PE 29:0

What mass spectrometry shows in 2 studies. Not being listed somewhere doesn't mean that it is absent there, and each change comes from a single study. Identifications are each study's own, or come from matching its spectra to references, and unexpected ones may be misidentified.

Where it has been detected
- feces (Mus musculus)  1 study
- cecum (Mus musculus with Bacteroides thetaiotaomicron)  1 study

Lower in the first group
- SPT knockout B. thetaiotaomicron vs wild-type B. thetaiotaomicron colonization [caecal samples of germ-free C57BL/6 mice colonized with Bacteroides thetaiotaomicron]: 3.3x (n=6)